Zea mays A0A1D6HFD3 Tripeptidyl-peptidase 2

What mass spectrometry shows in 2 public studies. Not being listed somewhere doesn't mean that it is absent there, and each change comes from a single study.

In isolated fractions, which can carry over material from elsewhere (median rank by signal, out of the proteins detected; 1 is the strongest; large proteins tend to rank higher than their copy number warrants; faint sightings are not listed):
• root apoplast, apoplastic fluid	rank 140 of 1200 (1 study)
• leaf, depleted of abundant proteins	rank 520 of 2100 (1 study)

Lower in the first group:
• drought (10 days) vs well-watered, in inbred B73 [RuBisCO-depleted leaf extracts of maize inbred B73]: 2.2-fold (n=3)